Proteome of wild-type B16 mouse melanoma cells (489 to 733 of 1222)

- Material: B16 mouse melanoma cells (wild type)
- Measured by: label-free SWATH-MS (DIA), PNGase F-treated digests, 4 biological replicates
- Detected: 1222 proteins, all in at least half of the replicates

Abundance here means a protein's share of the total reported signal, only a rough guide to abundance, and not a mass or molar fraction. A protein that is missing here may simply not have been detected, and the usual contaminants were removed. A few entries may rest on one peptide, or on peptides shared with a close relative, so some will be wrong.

Actin-related protein 2 (Actr2): 0.027%; CD2 antigen cytoplasmic tail-binding protein 2 (Cd2bp2): 0.027%; Leucine-rich repeat-containing protein 59 (Lrrc59): 0.027%; Amidophosphoribosyltransferase (Ppat): 0.026%; Histone H3.3C (H3-5/H3c1/H3c2/…): 0.026%; Eukaryotic translation initiation factor 5 (Eif5): 0.026%; High mobility group protein B3 (Hmgb3): 0.026%; NADH dehydrogenase [ubiquinone] flavoprotein 2, mitochondrial (Ndufv2): 0.026%; D-aminoacyl-tRNA deacylase 1 (Dtd1): 0.026%; Developmentally-regulated GTP-binding protein 1 (Drg1): 0.026%; Reticulon-4 (Rtn4): 0.026%; Tripartite motif-containing 30D (E9PWL0): 0.026%; Gelsolin (Gsn): 0.026%; Exosome complex component RRP41 (Exosc4): 0.026%; E3 ubiquitin-protein ligase RNF181 (Rnf181): 0.026%; Proteasome activator subunit 3 interacting protein 1 (A0A1D5RLD7): 0.026%; Proteasome subunit alpha type-6 (Psma6): 0.026%; Poly(rC)-binding protein 2 (Pcbp2): 0.026%; Serpin H1 (Serpinh1): 0.026%; Eukaryotic translation initiation factor 3 subunit C (Eif3c): 0.026%; Staphylococcal nuclease domain-containing protein 1 (Snd1): 0.026%; Protein HEXIM1 (Hexim1): 0.026%; Heterogeneous nuclear ribonucleoprotein U-like protein 2 (Hnrnpul2): 0.026%, detected in 3 of 4; Probable ATP-dependent RNA helicase DDX17 (Ddx17): 0.026%; Annexin A2 (Anxa2): 0.026%.
Large ribosomal subunit protein eL30 (Rpl30): 0.026%; Myeloid-derived growth factor (Mydgf): 0.025%; Splicing factor U2AF 65 kDa subunit (U2af2): 0.025%; MORF4 family-associated protein 1 (Mrfap1): 0.025%; Heterogeneous nuclear ribonucleoprotein D-like (Hnrnpdl): 0.025%; Elongin-C (Eloc): 0.025%; Muscleblind-like protein 1 (Mbnl1): 0.025%; NudC domain-containing protein 2 (Nudcd2): 0.025%; Aldo-keto reductase family 1 member B7 (Akr1b7): 0.025%; Large ribosomal subunit protein uL3 (Rpl3): 0.025%; Spermidine synthase (Srm): 0.025%; Filamin-A (Flna): 0.025%; Carbonic anhydrase 14 (Ca14): 0.025%; Inactive C-alpha-formylglycine-generating enzyme 2 (Sumf2): 0.025%; Splicing factor U2AF 35 kDa subunit (U2af1): 0.025%; Small ribosomal subunit protein uS3 (Rps3): 0.025%; PEST proteolytic signal-containing nuclear protein (Pcnp): 0.025%; Sterol carrier protein 2 (Scp2): 0.024%; Large ribosomal subunit protein eL18 (Rpl18): 0.024%; Large ribosomal subunit protein uL13 (Rpl13a): 0.024%; Calpastatin (Cast): 0.024%; Small ribosomal subunit protein uS11 (Rps14): 0.024%; Methionine adenosyltransferase 2 subunit beta (Mat2b): 0.024%; Ribosome-binding protein 1 (Rrbp1): 0.024%; Adenine phosphoribosyltransferase (Aprt): 0.024%.
Ubiquitin-like protein NEDD8 (Nedd8): 0.024%; KH domain-containing RNA-binding protein QKI (Qki): 0.024%; Protein arginine N-methyltransferase 1 (Prmt1): 0.024%; Glucose-6-phosphate isomerase (Gpi): 0.024%; Arpin (Arpin): 0.024%; Small ribosomal subunit protein eS27 (Rps27/Rps27l): 0.024%; Eukaryotic translation initiation factor 2 subunit 1 (Eif2s1): 0.024%; Large ribosomal subunit protein uL4 (Rpl4): 0.024%; Small glutamine-rich tetratricopeptide repeat-containing protein alpha (Sgta): 0.024%; U6 snRNA-associated Sm-like protein LSm6 (Lsm6): 0.024%; Nucleoprotein TPR (Tpr): 0.023%; Ubiquitin-fold modifier-conjugating enzyme 1 (Ufc1): 0.023%; T-complex protein 1 subunit zeta (Cct6a): 0.023%; 26S proteasome non-ATPase regulatory subunit 4 (Psmd4): 0.023%; Transformer-2 protein homolog beta (Tra2b): 0.023%; Sperm-associated antigen 7 (Spag7): 0.023%; Serine/threonine-protein phosphatase 2A 56 kDa regulatory subunit beta isoform (Ppp2r5b): 0.023%; Prefoldin subunit 6 (Pfdn6): 0.023%; Medium-chain specific acyl-CoA dehydrogenase, mitochondrial (Acadm): 0.023%; Methylosome protein WDR77 (Wdr77): 0.023%; FMR1 autosomal homolog 2 (A0A991EKZ2): 0.023%; Growth factor receptor-bound protein 2 (Grb2): 0.023%; Small ribosomal subunit protein uS5 (Rps2): 0.023%; RuvB-like 1 (Ruvbl1): 0.023%; Craniofacial development protein 1 (Cfdp1): 0.023%.
Apoptosis regulator BAX (Bax): 0.023%, detected in 3 of 4; Phosphoserine phosphatase (Psph): 0.023%; RING-box protein 2 (Rnf7): 0.023%; NADH:ubiquinone oxidoreductase core subunit V3 (Ndufv3): 0.023%; ELAV-like protein 1 (Elavl1): 0.023%; Male-enhanced antigen 1 (Mea1): 0.023%; Vigilin (Hdlbp): 0.023%; Hsp90 co-chaperone Cdc37 (Cdc37): 0.023%; Small nuclear ribonucleoprotein G (Snrpg): 0.023%; Mammalian ependymin-related protein 1 (Epdr1): 0.023%; Scaffold attachment factor B2 (Safb2): 0.023%; Ribosomal L1 domain-containing protein 1 (Rsl1d1): 0.023%; Coiled-coil domain-containing protein 86 (Ccdc86): 0.023%; Vacuolar protein sorting-associated protein 29 (Vps29): 0.023%; Cholesin (Chlsn): 0.022%; Outer kinetochore KNL1 complex subunit KNL1 (Knl1): 0.022%, detected in 3 of 4; Drebrin-like protein (Dbnl): 0.022%; Alpha-aminoadipic semialdehyde dehydrogenase (Aldh7a1): 0.022%; CGG triplet repeat-binding protein 1 (Cggbp1): 0.022%; Tropomodulin-3 (Tmod3): 0.022%; Leucine-rich repeat-containing protein 47 (Lrrc47): 0.022%; Translation machinery-associated protein 7 (Tma7): 0.022%; Cathepsin B (Ctsb): 0.022%; Sister chromatid cohesion protein PDS5 homolog A (Pds5a): 0.022%, detected in 3 of 4; Pinin (Pnn): 0.022%.
Ras-related protein Ral-A (Rala/Ralb): 0.022%; Cell division control protein 42 homolog (Cdc42): 0.022%; Leukocyte surface antigen CD47 (Cd47): 0.022%; SR-related CTD-associated factor 11 (A0A2I3BQU5): 0.022%; EF-hand domain-containing protein D2 (Efhd2): 0.022%, detected in 3 of 4; PRKR-interacting protein 1 (Prkrip1): 0.022%; Prefoldin subunit 5 (Pfdn5): 0.022%; Atlastin GTPase 3 (A0A494BAU1): 0.022%, detected in 3 of 4; Tight junction protein 2 (Tjp2): 0.022%; Splicing factor 3B subunit 3 (Sf3b3): 0.022%; Nucleosome assembly protein 1-like 4 (Nap1l4): 0.022%; Transcriptional repressor p66 alpha (Gatad2a): 0.022%; Microtubule-associated protein 4 (Map4): 0.022%; F-actin-capping protein subunit alpha-1 (Capza1): 0.022%; Biorientation of chromosomes in cell division protein 1-like 1 (Bod1l): 0.022%; Small ribosomal subunit protein uS9 (Rps16): 0.022%; Mitogen-activated protein kinase 1 (Mapk1): 0.022%; Zinc finger protein ZPR1 (Zpr1): 0.022%; Putative RNA-binding protein Luc7-like 1 (Luc7l): 0.021%; Nuclear ubiquitous casein and cyclin-dependent kinase substrate 1 (Nucks1): 0.021%; Peroxiredoxin-4 (Prdx4): 0.021%, detected in 3 of 4; Septin-9 (Septin9): 0.021%; Pre-mRNA-processing factor 19 (Prpf19): 0.021%; Tetratricopeptide repeat protein 1 (Ttc1): 0.021%; Lamin-B2 (Lmnb2): 0.021%.
Ubiquitin-associated protein 2 (Ubap2): 0.021%; Ras-related protein Rab-11B (Rab11b): 0.021%; Acidic leucine-rich nuclear phosphoprotein 32 family member E (Anp32e): 0.021%; NEDD8-conjugating enzyme Ubc12 (Ube2m): 0.021%; Obg-like ATPase 1 (Ola1): 0.021%; Activated RNA polymerase II transcriptional coactivator p15 (Sub1): 0.021%; Elongin-B (Elob): 0.021%; Nestin (Nes): 0.021%; Host cell factor 1 (Hcfc1): 0.021%; DNA replication licensing factor MCM3 (Mcm3): 0.021%; Transforming acidic coiled-coil-containing protein 1 (Tacc1): 0.021%; Alpha-actinin-4 (Actn4): 0.02%; Ribose-phosphate pyrophosphokinase 2 (Prps2/Prps1): 0.02%; ADP-ribose pyrophosphatase, mitochondrial (Nudt9): 0.02%; Spliceosome RNA helicase Ddx39b (Ddx39b): 0.02%; Mitochondrial import inner membrane translocase subunit Tim8 A (Timm8a1): 0.02%; Something about silencing protein 10 (Utp3): 0.02%; Signal recognition particle 14 kDa protein (Srp14): 0.02%; Large ribosomal subunit protein uL5 (Rpl11): 0.02%; Protein LYRIC (Mtdh): 0.02%; Protein phosphatase 1B (Ppm1b): 0.02%; 2-aminoethanethiol dioxygenase (Ado): 0.02%; 26S proteasome non-ATPase regulatory subunit 9 (Psmd9): 0.02%; Peptidyl-prolyl cis-trans isomerase NIMA-interacting 4 (Pin4): 0.02%; ATP-binding cassette sub-family F member 1 (Abcf1): 0.02%, detected in 3 of 4.
Serine/arginine repetitive matrix protein 1 (Srrm1): 0.02%; Alpha-2-macroglobulin receptor-associated protein (Lrpap1): 0.02%; Crk-like protein (Crkl): 0.02%; Large ribosomal subunit protein uL14 (Rpl23): 0.02%; Polymerase (RNA) II (DNA directed) polypeptide M (Polr2m): 0.02%; Epididymis-specific alpha-mannosidase (Man2b2): 0.02%; DNA polymerase epsilon subunit 3 (Pole3): 0.02%; E3 ubiquitin-protein ligase CHIP (Stub1): 0.02%; Protein S100-A11 (S100a11): 0.02%; Cleavage and polyadenylation specificity factor subunit 6 (Cpsf6): 0.02%; Elongation factor Tu, mitochondrial (Tufm): 0.02%; Matrix-remodeling-associated protein 7 (Mxra7): 0.019%; Cytochrome c oxidase assembly factor 7 (Coa7): 0.019%; Phosphoserine aminotransferase (Psat1): 0.019%; T-complex protein 1 subunit theta (Cct8): 0.019%; Jupiter microtubule associated homolog 2 (Jpt2): 0.019%; Heterogeneous nuclear ribonucleoprotein L (Hnrnpl): 0.019%; Melanocyte protein PMEL (Pmel): 0.019%; T-complex protein 1 subunit gamma (Cct3): 0.019%; Small nuclear ribonucleoprotein F (Snrpf): 0.019%; T-complex protein 1 subunit epsilon (Cct5): 0.019%; V-type proton ATPase subunit G 1 (Atp6v1g1): 0.019%; SNW domain-containing protein 1 (Snw1): 0.019%; E3 ubiquitin-protein ligase PPP1R11 (Ppp1r11): 0.019%; Tumor protein D52 (Tpd52): 0.019%.
Serine/threonine-protein phosphatase PP1-gamma catalytic subunit (Ppp1cc): 0.019%; Na(+)/H(+) exchange regulatory cofactor NHE-RF1 (Nherf1): 0.019%; NFU1 iron-sulfur cluster scaffold homolog, mitochondrial (Nfu1): 0.019%; Ubiquitin-like protein ISG15 (Isg15): 0.019%; Proteasome subunit beta type-1 (Psmb1): 0.019%; Splicing factor 3B subunit 2 (Sf3b2): 0.019%; Tubulin-folding cofactor B (Tbcb): 0.019%; Perilipin-3 (Plin3): 0.019%; Cytochrome c oxidase assembly factor 6 homolog (Coa6): 0.018%, detected in 3 of 4; Small ribosomal subunit protein eS1 (Rps3a): 0.018%; Ribose-5-phosphate isomerase (Rpia): 0.018%; Peptidyl-prolyl cis-trans isomerase FKBP1A (Fkbp1a): 0.018%; Reticulocalbin-1 (Rcn1): 0.018%; Mago homolog B, exon junction complex core component (Magohb): 0.018%; Eukaryotic translation initiation factor 1A, X-chromosomal (Eif1ax): 0.018%; Small ribosomal subunit protein uS14 (Rps29): 0.018%; Eukaryotic initiation factor 4A-III (Eif4a3): 0.018%; N(G),N(G)-dimethylarginine dimethylaminohydrolase 1 (Ddah1): 0.018%, detected in 3 of 4; Protein max (Max): 0.018%; Neudesin (Nenf): 0.018%; Spectrin beta chain, non-erythrocytic 1 (Sptbn1): 0.018%; All-trans-retinol dehydrogenase [NAD(+)] ADH7 (Adh7): 0.018%; V-type proton ATPase subunit E 1 (Atp6v1e1): 0.018%; Pyruvate dehydrogenase E1 component subunit beta, mitochondrial (Pdhb): 0.018%; Torsin-1A-interacting protein 1 (Tor1aip1): 0.018%.
High mobility group nucleosome-binding domain-containing protein 3 (Hmgn3): 0.018%, detected in 3 of 4; p21-activated protein kinase-interacting protein 1 (Pak1ip1): 0.018%, detected in 3 of 4; Eukaryotic translation initiation factor 3 subunit I (Eif3i): 0.018%; ATP-binding cassette sub-family E member 1 (Abce1): 0.018%; SWI/SNF complex subunit SMARCC1 (Smarcc1): 0.018%, detected in 3 of 4; 4-trimethylaminobutyraldehyde dehydrogenase (Aldh9a1): 0.018%; Phosphorylated adapter RNA export protein (Phax): 0.018%; D-3-phosphoglycerate dehydrogenase (Phgdh): 0.018%; Endoplasmic reticulum junction formation protein lunapark (Lnpk): 0.018%, detected in 3 of 4; Actin-related protein 2/3 complex subunit 3 (Arpc3): 0.018%; Exosome complex component RRP4 (Exosc2): 0.018%; Syntenin-1 (Sdcbp): 0.017%; Electron transfer flavoprotein subunit beta (Etfb): 0.017%; Tumor protein D54 (Tpd52l2): 0.017%; Succinate dehydrogenase assembly factor 2, mitochondrial (Sdhaf2): 0.017%; Sorting nexin-12 (Snx12): 0.017%; Probable aminopeptidase NPEPL1 (Npepl1): 0.017%; Surfeit locus protein 4 (Surf4): 0.017%; Membrane-associated progesterone receptor component 1 (Pgrmc1): 0.017%; Purine nucleoside phosphorylase (Pnp): 0.017%; PDZ and LIM domain protein 5 (Pdlim5): 0.017%; Alpha-taxilin (Txlna): 0.017%; Kelch domain containing 4 (G3UZ63): 0.017%; Coiled-coil domain-containing protein 124 (Ccdc124): 0.017%; Embigin (Emb): 0.017%.
Emerin (Emd): 0.017%; Zyxin (Zyx): 0.017%; U6 snRNA-associated Sm-like protein LSm7 (Lsm7): 0.017%; Small ribosomal subunit protein uS8 (Rps15a): 0.017%; Integrin beta-1 (Itgb1): 0.017%; Thioredoxin reductase 2, mitochondrial (Txnrd2): 0.017%; Coiled-coil-helix-coiled-coil-helix domain-containing protein 5 (Chchd5): 0.017%; Selenide, water dikinase 1 (Sephs1): 0.017%; Cyclin-dependent kinases regulatory subunit 1 (Cks1b): 0.017%; Small acidic protein (Smap): 0.017%; Cell surface glycoprotein MUC18 (Mcam): 0.017%; Signal recognition particle 9 kDa protein (Srp9): 0.017%; Transcription elongation factor SPT4-A (Supt4h1a/Supt4h1b): 0.017%; Destrin (Dstn): 0.017%; D-aminoacyl-tRNA deacylase 2 (Dtd2): 0.016%; Platelet-activating factor acetylhydrolase IB subunit beta (Pafah1b1): 0.016%; Isopentenyl-diphosphate Delta-isomerase 1 (Idi1): 0.016%, detected in 3 of 4; B-cell CLL/lymphoma 7 protein family member C (Bcl7c/Bcl7b/Bcl7a): 0.016%; Nicastrin (Ncstn): 0.016%; Paralemmin-1 (Palm): 0.016%.